**Isoprenaline versus vehicle in human U937-derived macrophages**

Isoprenaline (isoproterenol) is a synthetic agonist of β1- and β2-adrenoceptors. These receptors signal through Gs proteins to raise cyclic AMP. Macrophage-like cells derived from the human monocytic line U937 were treated with isoprenaline or with vehicle, and whole-cell proteins were compared by data-independent mass spectrometry.

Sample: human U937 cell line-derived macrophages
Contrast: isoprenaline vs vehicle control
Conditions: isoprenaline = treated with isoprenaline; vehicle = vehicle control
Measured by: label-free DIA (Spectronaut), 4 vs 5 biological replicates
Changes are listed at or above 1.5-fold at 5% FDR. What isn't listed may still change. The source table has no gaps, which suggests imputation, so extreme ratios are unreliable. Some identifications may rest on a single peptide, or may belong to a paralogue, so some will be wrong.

Of 1658 proteins compared, 1 was higher and none lower in “isoprenaline” than in “vehicle”.

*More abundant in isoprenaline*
IAH1 [F8WF34]: 4-fold, 4/4 agree.

Only one protein passes the threshold: IAH1, a poorly characterised putative esterase, which is about four-fold higher after isoprenaline. The rise is consistent across the treated cultures. Smaller shifts in cytoskeletal or redox proteins may be present but do not reach significance here.